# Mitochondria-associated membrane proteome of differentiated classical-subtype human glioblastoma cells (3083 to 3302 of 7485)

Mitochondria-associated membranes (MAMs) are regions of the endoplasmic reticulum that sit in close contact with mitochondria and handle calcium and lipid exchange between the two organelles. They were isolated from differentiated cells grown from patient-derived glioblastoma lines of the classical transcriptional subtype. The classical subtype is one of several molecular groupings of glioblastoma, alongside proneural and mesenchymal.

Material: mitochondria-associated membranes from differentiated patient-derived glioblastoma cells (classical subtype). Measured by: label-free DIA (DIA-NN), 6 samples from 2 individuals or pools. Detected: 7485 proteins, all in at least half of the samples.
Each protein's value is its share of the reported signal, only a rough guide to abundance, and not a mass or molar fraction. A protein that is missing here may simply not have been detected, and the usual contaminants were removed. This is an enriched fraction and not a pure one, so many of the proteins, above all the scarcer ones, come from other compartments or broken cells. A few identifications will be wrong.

rank,gene,protein name,share (ppm),seen in,known location
3083,YTHDF3,YTH domain-containing family protein 3,26,6/6,cytoplasm and cytosol
3084,SGPP1,Sphingosine-1-phosphate phosphatase 1,26,6/6,endoplasmic reticulum and cell membrane
3085,VTI1A,Vesicle transport through interaction with t-SNAREs homolog 1A,26,6/6,cytoplasmic vesicle and Golgi
3086,KAT7,Histone acetyltransferase KAT7,26,6/6,nucleus and chromosome
3087,TBC1D10B,TBC1 domain family member 10B,26,6/6,cytoplasm and cell membrane
3088,APOBEC3C,DNA dC->dU-editing enzyme APOBEC-3C,26,6/6,nucleus and cytoplasm
3089,MAN2B1,Lysosomal alpha-mannosidase,26,6/6,lysosome
3090,NDUFS5,NADH dehydrogenase [ubiquinone] iron-sulfur protein 5,26,6/6,mitochondrion
3091,UTP6,U3 small nucleolar RNA-associated protein 6 homolog,26,6/6,nucleus and nucleolus
3092,WASL,Actin nucleation-promoting factor WASL,26,6/6,cytoplasm and cytoskeleton
3093,GTPBP10,GTP-binding protein 10,26,6/6,nucleus and nucleolus
3094,PHYH,"Phytanoyl-CoA dioxygenase, peroxisomal",26,6/6,peroxisome
3095,TFAP2A,Transcription factor AP-2-alpha,26,6/6,nucleus
3096,MPHOSPH8,M-phase phosphoprotein 8,26,6/6,nucleus and chromosome
3097,PSMD14,26S proteasome non-ATPase regulatory subunit 14,26,6/6,
3098,STX16,Syntaxin-16,26,6/6,Golgi and cytoplasm
3099,UBE2D2,Ubiquitin-conjugating enzyme E2 D2,26,6/6,
3100,BCL7C,B-cell CLL/lymphoma 7 protein family member C,26,6/6,
3101,SMC6,Structural maintenance of chromosomes protein 6,26,6/6,nucleus and chromosome
3102,CD55,Complement decay-accelerating factor,26,6/6,cell membrane and secreted
3103,TYSND1,Peroxisomal leader peptide-processing protease,26,6/6,peroxisome
3104,ST3GAL2,"CMP-N-acetylneuraminate-beta-galactosamide-alpha-2,3-sialyltransferase 2",26,6/6,Golgi and secreted
3105,PTCD1,"Pentatricopeptide repeat-containing protein 1, mitochondrial",26,6/6,mitochondrion
3106,ZBTB20,Zinc finger and BTB domain-containing protein 20,26,6/6,nucleus
3107,NECAP2,Adaptin ear-binding coat-associated protein 2,26,6/6,cytoplasmic vesicle and clathrin-coated vesicle membrane
3108,JTB,Protein JTB,26,6/6,membrane and mitochondrion
3109,DAB2IP,Disabled homolog 2-interacting protein,26,6/6,cytoplasm and cell membrane
3110,FAM8A1,Protein FAM8A1,26,6/6,membrane
3111,VCAN,Versican core protein,26,6/6,secreted and extracellular space
3112,CAD,Multifunctional protein CAD,26,6/6,cytoplasm and nucleus
3113,MRPL40,Large ribosomal subunit protein mL40,26,6/6,mitochondrion
3114,LRWD1,Leucine-rich repeat and WD repeat-containing protein 1,26,6/6,nucleus and chromosome
3115,SLC19A1,Reduced folate transporter,26,6/6,cell membrane and apical cell membrane
3116,MORF4L1,Mortality factor 4-like protein 1,26,6/6,nucleus
3117,FAT4,Protocadherin Fat 4,26,5/6,membrane
3118,CRELD2,Protein disulfide isomerase CRELD2,26,6/6,endoplasmic reticulum
3119,IDE,Insulin-degrading enzyme,26,6/6,cytoplasm and cytosol
3120,TANC1,Protein TANC1,26,6/6,postsynaptic density
3121,SRCAP,Helicase SRCAP,26,6/6,nucleus
3122,TIMP1,Metalloproteinase inhibitor 1,26,6/6,secreted
3123,NIT2,Omega-amidase NIT2,26,6/6,cytoplasm
3124,DKK3,Dickkopf-related protein 3,26,6/6,secreted
3125,PLEKHG3,Pleckstrin homology domain-containing family G member 3,26,5/6,cytoplasm and cytoskeleton
3126,TEFM,"Transcription elongation factor, mitochondrial",26,6/6,mitochondrion
3127,DNAJC30,"DnaJ homolog subfamily C member 30, mitochondrial",26,6/6,mitochondrion
3128,CUL3,Cullin-3,26,6/6,nucleus and Golgi
3129,SIN3A,Paired amphipathic helix protein Sin3a,26,6/6,nucleus and nucleolus
3130,MTCL1,Microtubule cross-linking factor 1,26,6/6,lateral cell membrane and apical cell membrane
3131,RAB5IF,GEL complex subunit OPTI,26,6/6,endoplasmic reticulum and mitochondrion
3132,C1GALT1C1,C1GALT1-specific chaperone 1,25,6/6,membrane
3133,POMT1,Protein O-mannosyl-transferase 1,25,6/6,endoplasmic reticulum
3134,EDEM1,ER degradation-enhancing alpha-mannosidase-like protein 1,25,6/6,endoplasmic reticulum
3135,GFPT1,Glutamine--fructose-6-phosphate aminotransferase [isomerizing] 1,25,6/6,
3136,CRK,Adapter molecule crk,25,5/6,cytoplasm and cell membrane
3137,LYPLA1,Acyl-protein thioesterase 1,25,6/6,cytoplasm and cell membrane
3138,URGCP,Up-regulator of cell proliferation,25,5/6,cytoplasm and nucleus
3139,THOC3,THO complex subunit 3,25,6/6,nucleus
3140,NOL7,U3 small nucleolar RNA-associated protein NOL7,25,6/6,nucleus and nucleolus
3141,WASH3P/WASH2P,Putative WAS protein family homolog 3,25,6/6,early endosome and early endosome membrane
3142,ERCC3,General transcription and DNA repair factor IIH helicase/translocase subunit XPB,25,6/6,nucleus
3143,DERL2,Derlin-2,25,6/6,endoplasmic reticulum
3144,ALG12,"Dol-P-Man:Man(7)GlcNAc(2)-PP-Dol alpha-1,6-mannosyltransferase",25,6/6,endoplasmic reticulum
3145,UGCG,Ceramide glucosyltransferase,25,6/6,Golgi
3146,SLMAP,Sarcolemmal membrane-associated protein,25,6/6,cell membrane and sarcolemma
3147,RPF2,Ribosome production factor 2 homolog,25,6/6,nucleus and nucleolus
3148,SRGAP2,SLIT-ROBO Rho GTPase-activating protein 2,25,6/6,cell membrane and cell projection
3149,NDUFA7,NADH dehydrogenase [ubiquinone] 1 alpha subcomplex subunit 7,25,6/6,mitochondrion
3150,ZMYM4,Zinc finger MYM-type protein 4,25,5/6,
3151,SDHD,"Succinate dehydrogenase [ubiquinone] cytochrome b small subunit, mitochondrial",25,6/6,mitochondrion
3152,HGS,Hepatocyte growth factor-regulated tyrosine kinase substrate,25,6/6,cytoplasm and early endosome membrane
3153,TAF15,TATA-binding protein-associated factor 2N,25,6/6,nucleus and cytoplasm
3154,UQCC2,Ubiquinol-cytochrome c reductase complex assembly factor 2,25,6/6,mitochondrion
3155,MTOR,Serine/threonine-protein kinase mTOR,25,6/6,lysosome and endoplasmic reticulum
3156,CD99L2,CD99 antigen-like protein 2,25,6/6,cell membrane and cell junction
3157,VPS16,Vacuolar protein sorting-associated protein 16 homolog,25,6/6,late endosome membrane and lysosome
3158,SHISA4,Protein shisa-4,25,6/6,membrane
3159,STAU2,Double-stranded RNA-binding protein Staufen homolog 2,25,6/6,cytoplasm and nucleus
3160,NDST2,Bifunctional heparan sulfate N-deacetylase/N-sulfotransferase 2,25,6/6,Golgi
3161,CEP170,Centrosomal protein of 170 kDa,25,6/6,cytoplasm and cytoskeleton
3162,TDRKH,Tudor and KH domain-containing protein,25,6/6,cytoplasm and mitochondrion
3163,NEK7,Serine/threonine-protein kinase Nek7,25,6/6,nucleus and cytoplasm
3164,TMEM131,Transmembrane protein 131,25,6/6,membrane
3165,ALDH1L2,Mitochondrial 10-formyltetrahydrofolate dehydrogenase,25,6/6,mitochondrion
3166,ETV6,Transcription factor ETV6,25,6/6,nucleus
3167,CD274,Programmed cell death 1 ligand 1,25,6/6,cell membrane and early endosome membrane
3168,NCOR1,Nuclear receptor corepressor 1,25,5/6,nucleus
3169,MTA1,Metastasis-associated protein MTA1,25,6/6,nucleus and cytoplasm
3170,SCAF8,SR-related and CTD-associated factor 8,25,6/6,nucleus
3171,MCL1,Induced myeloid leukemia cell differentiation protein Mcl-1,25,6/6,membrane and cytoplasm
3172,EIF3D,Eukaryotic translation initiation factor 3 subunit D,25,6/6,cytoplasm
3173,LZTS2,Leucine zipper putative tumor suppressor 2,25,6/6,cytoplasm and cytoskeleton
3174,RUNX1,Runt-related transcription factor 1,25,6/6,nucleus
3175,MRPL14,Large ribosomal subunit protein uL14m,25,6/6,mitochondrion
3176,GATAD2B,Transcriptional repressor p66-beta,25,6/6,nucleus and chromosome
3177,DAAM1,Disheveled-associated activator of morphogenesis 1,25,6/6,cytoplasm and cytoskeleton
3178,CMSS1,Protein CMSS1,25,6/6,
3179,GPAT3,Glycerol-3-phosphate acyltransferase 3,25,6/6,endoplasmic reticulum
3180,HNRNPLL,Heterogeneous nuclear ribonucleoprotein L-like,25,6/6,
3181,MRPL49,Large ribosomal subunit protein mL49,25,6/6,mitochondrion
3182,TEX10,Testis-expressed protein 10,25,6/6,nucleus and nucleoplasm
3183,BAX,Apoptosis regulator BAX,25,6/6,mitochondrion and cytoplasm
3184,SERAC1,Protein SERAC1,25,6/6,mitochondrion and endoplasmic reticulum
3185,SUZ12,Polycomb protein SUZ12,25,6/6,nucleus
3186,SLC38A10,Solute carrier family 38 member 10,25,6/6,membrane
3187,AP4M1,AP-4 complex subunit mu-1,25,6/6,Golgi and early endosome
3188,GLS2,"Glutaminase liver isoform, mitochondrial",25,4/6,mitochondrion
3189,NLRX1,NLR family member X1,25,6/6,mitochondrion
3190,RALBP1,RalA-binding protein 1,25,6/6,cell membrane and cytoplasm
3191,TIMM17B,Mitochondrial import inner membrane translocase subunit Tim17-B,25,6/6,mitochondrion
3192,UGP2,UTP--glucose-1-phosphate uridylyltransferase,25,6/6,cytoplasm
3193,PGM3,Phosphoacetylglucosamine mutase,25,6/6,
3194,CCDC93,Coiled-coil domain-containing protein 93,25,6/6,early endosome
3195,SRC,Proto-oncogene tyrosine-protein kinase Src,25,6/6,cell membrane and mitochondrion
3196,TYW1,S-adenosyl-L-methionine-dependent tRNA 4-demethylwyosine synthase TYW1,25,6/6,
3197,TRIP13,Pachytene checkpoint protein 2 homolog,25,6/6,
3198,HSCB,Iron-sulfur cluster co-chaperone protein HscB,25,6/6,cytoplasm and mitochondrion
3199,PTPRE,Receptor-type tyrosine-protein phosphatase epsilon,25,6/6,cell membrane and cytoplasm
3200,VWA8,von Willebrand factor A domain-containing protein 8,25,6/6,mitochondrion and peroxisome
3201,PUM1,Pumilio homolog 1,25,6/6,cytoplasm and p-body
3202,BNIP3,BCL2/adenovirus E1B 19 kDa protein-interacting protein 3,25,6/6,mitochondrion
3203,DNASE2,Deoxyribonuclease-2-alpha,24,6/6,lysosome
3204,EXOSC9,Exosome complex component RRP45,24,6/6,cytoplasm and nucleus
3205,PAM,Peptidyl-glycine alpha-amidating monooxygenase,24,6/6,cytoplasmic vesicle and secretory vesicle membrane
3206,SDC4,Syndecan-4,24,6/6,membrane and secreted
3207,SNX4,Sorting nexin-4,24,6/6,early endosome membrane
3208,SORL1,Sortilin-related receptor,24,6/6,Golgi and endosome membrane
3209,TCEA1,Transcription elongation factor A protein 1,24,6/6,nucleus
3210,TAX1BP3,Tax1-binding protein 3,24,6/6,cytoplasm and nucleus
3211,ITPRIPL2,"Inositol 1,4,5-trisphosphate receptor-interacting protein-like 2",24,5/6,membrane
3212,SEC22A,Vesicle-trafficking protein SEC22a,24,6/6,endoplasmic reticulum
3213,ACACA,Acetyl-CoA carboxylase 1,24,6/6,cytoplasm and cytosol
3214,TCF7L2,Transcription factor 7-like 2,24,6/6,nucleus and pml body
3215,MTRES1,Mitochondrial transcription rescue factor 1,24,6/6,mitochondrion
3216,NKRF,NF-kappa-B-repressing factor,24,6/6,nucleus and nucleolus
3217,ANKHD1,Ankyrin repeat and KH domain-containing protein 1,24,6/6,cytoplasm
3218,MT-ND4,NADH-ubiquinone oxidoreductase chain 4,24,6/6,mitochondrion
3219,CHST12,Carbohydrate sulfotransferase 12,24,6/6,Golgi
3220,CDC37,Hsp90 co-chaperone Cdc37,24,6/6,cytoplasm
3221,ATP11B,Phospholipid-transporting ATPase IF,24,6/6,recycling endosome membrane and early endosome
3222,ZMYM3,Zinc finger MYM-type protein 3,24,6/6,nucleus
3223,MACO1,Macoilin,24,6/6,nucleus and cell projection
3224,ATP5PF,"ATP synthase peripheral stalk subunit F6, mitochondrial",24,6/6,mitochondrion
3225,GBA2,Non-lysosomal glucosylceramidase,24,5/6,endoplasmic reticulum and Golgi
3226,DGAT1,Diacylglycerol O-acyltransferase 1,24,6/6,endoplasmic reticulum
3227,FBXL20,F-box/LRR-repeat protein 20,24,6/6,cytoplasm
3228,NR2F2,COUP transcription factor 2,24,6/6,nucleus
3229,FSTL1,Follistatin-related protein 1,24,6/6,secreted
3230,LRP10,Low-density lipoprotein receptor-related protein 10,24,6/6,membrane and coated pit
3231,MRPL22,Large ribosomal subunit protein uL22m,24,6/6,mitochondrion
3232,MTFP1,Mitochondrial fission process protein 1,24,6/6,mitochondrion
3233,PELP1,"Proline-, glutamic acid- and leucine-rich protein 1",24,6/6,nucleus and nucleolus
3234,ZNF462,Zinc finger protein 462,24,6/6,nucleus
3235,SHROOM3,Protein Shroom3,24,6/6,cell junction and adherens junction
3236,CHD3,Chromodomain-helicase-DNA-binding protein 3,24,6/6,nucleus and pml body
3237,RTP4,Receptor-transporting protein 4,24,5/6,membrane and cytoplasm
3238,DHRSX,Polyprenol dehydrogenase,24,6/6,lipid droplet and secreted
3239,NFIB,Nuclear factor 1 B-type,24,6/6,nucleus
3240,CTBP2,C-terminal-binding protein 2,24,6/6,nucleus and synapse
3241,CHAF1B,Chromatin assembly factor 1 subunit B,24,6/6,nucleus and cytoplasm
3242,PPP1R10,Serine/threonine-protein phosphatase 1 regulatory subunit 10,24,6/6,nucleus and chromosome
3243,CUL2,Cullin-2,24,6/6,nucleus
3244,TSPAN15,Tetraspanin-15,24,6/6,cell membrane and late endosome membrane
3245,MRPL54,Large ribosomal subunit protein mL54,24,6/6,mitochondrion
3246,SPRYD4,SPRY domain-containing protein 4,24,6/6,
3247,SFT2D3,Vesicle transport protein SFT2C,24,6/6,membrane
3248,OGT,UDP-N-acetylglucosamine--peptide N-acetylglucosaminyltransferase 110 kDa subunit,24,6/6,nucleus and cytoplasm
3249,ATXN2L,Ataxin-2-like protein,24,6/6,membrane and cytoplasm
3250,RUNX2,Runt-related transcription factor 2,24,6/6,nucleus and cytoplasm
3251,QSOX1,Sulfhydryl oxidase 1,24,6/6,Golgi and secreted
3252,POM121,Nuclear envelope pore membrane protein POM 121,24,6/6,nucleus and nuclear pore complex
3253,JMJD8,JmjC domain-containing protein 8,24,4/6,endoplasmic reticulum and cytoplasm
3254,EIF4A2,Eukaryotic initiation factor 4A-II,24,6/6,
3255,PLAT,Tissue-type plasminogen activator,24,6/6,secreted and extracellular space
3256,MTERF3,"Transcription termination factor 3, mitochondrial",24,6/6,mitochondrion
3257,S100A16,Protein S100-A16,24,6/6,nucleus and nucleolus
3258,SCFD2,Sec1 family domain-containing protein 2,24,6/6,
3259,DPY19L3,Protein C-mannosyl-transferase DPY19L3,24,6/6,endoplasmic reticulum
3260,OSTF1,Osteoclast-stimulating factor 1,24,6/6,cytoplasm
3261,COA7,Cytochrome c oxidase assembly factor 7,24,6/6,mitochondrion
3262,CD320,CD320 antigen,24,6/6,cell membrane
3263,DDX54,ATP-dependent RNA helicase DDX54,24,6/6,nucleus and nucleolus
3264,CRYAB,Alpha-crystallin B chain,24,3/6,cytoplasm and nucleus
3265,SIPA1L3,Signal-induced proliferation-associated 1-like protein 3,24,6/6,apical cell membrane
3266,SEL1L3,Protein sel-1 homolog 3,24,3/6,membrane
3267,LYSMD3,LysM and putative peptidoglycan-binding domain-containing protein 3,24,6/6,cell membrane and Golgi
3268,EXTL3,Exostosin-like 3,24,6/6,endoplasmic reticulum and Golgi
3269,NDC80,Kinetochore protein NDC80 homolog,24,6/6,nucleus and chromosome
3270,ATP2B3,Plasma membrane calcium-transporting ATPase 3,24,6/6,cell membrane and presynaptic cell membrane
3271,GNL3,Guanine nucleotide-binding protein-like 3,24,6/6,nucleus and nucleolus
3272,PAPSS2,Bifunctional 3'-phosphoadenosine 5'-phosphosulfate synthase 2,24,5/6,
3273,RNF11,RING finger protein 11,23,6/6,early endosome and recycling endosome
3274,GRWD1,Glutamate-rich WD repeat-containing protein 1,23,6/6,nucleus and nucleolus
3275,NME3,Nucleoside diphosphate kinase 3,23,6/6,mitochondrion and cytoplasm
3276,OXSM,"3-oxoacyl-[acyl-carrier-protein] synthase, mitochondrial",23,6/6,mitochondrion
3277,SH3GL1,Endophilin-A2,23,6/6,cytoplasm and early endosome membrane
3278,RAB3GAP2,Rab3 GTPase-activating protein non-catalytic subunit,23,6/6,cytoplasm and endoplasmic reticulum
3279,PAF1,RNA polymerase II-associated factor 1 homolog,23,6/6,nucleus
3280,PPP3CA,Protein phosphatase 3 catalytic subunit alpha,23,6/6,cytoplasm and cell membrane
3281,CORO1A,Coronin-1A,23,6/6,cytoplasm and cytoskeleton
3282,INTS6,Integrator complex subunit 6,23,6/6,nucleus and chromosome
3283,HDGFL2,Hepatoma-derived growth factor-related protein 2,23,6/6,nucleus and cytoplasm
3284,CHIC2,Cysteine-rich hydrophobic domain-containing protein 2,23,6/6,cell membrane and cytoplasmic vesicle
3285,RBPJ,Recombining binding protein suppressor of hairless,23,6/6,nucleus and cytoplasm
3286,NUDT9,"ADP-ribose pyrophosphatase, mitochondrial",23,6/6,mitochondrion
3287,GTF2B,Transcription initiation factor IIB,23,6/6,nucleus and chromosome
3288,GMPS,GMP synthase [glutamine-hydrolyzing],23,6/6,cytoplasm and cytosol
3289,MTMR9,Myotubularin-related protein 9,23,5/6,cytoplasm and cell projection
3290,SLC9A7,Sodium/hydrogen exchanger 7,23,6/6,Golgi and recycling endosome membrane
3291,SV2A,Synaptic vesicle glycoprotein 2A,23,6/6,presynapse and cytoplasmic vesicle
3292,MRPL18,Large ribosomal subunit protein uL18m,23,6/6,mitochondrion
3293,CPT1C,Palmitoyl thioesterase CPT1C,23,6/6,cell projection and dendrite
3294,ATR,Serine/threonine-protein kinase ATR,23,6/6,nucleus and chromosome
3295,LRCH3,DISP complex protein LRCH3,23,6/6,cytoplasm
3296,NDFIP1,NEDD4 family-interacting protein 1,23,5/6,endosome membrane and Golgi
3297,LSM3,U6 snRNA-associated Sm-like protein LSm3,23,6/6,nucleus
3298,SRSF1,Serine/arginine-rich splicing factor 1,23,6/6,cytoplasm and nucleus
3299,PGM1,Phosphoglucomutase-1,23,6/6,cytoplasm
3300,BLVRA,Biliverdin reductase A,23,6/6,cytoplasm and cytosol
3301,EHBP1,EH domain-binding protein 1,23,6/6,cytoplasm and membrane
3302,TXN2,"Thioredoxin, mitochondrial",23,6/6,mitochondrion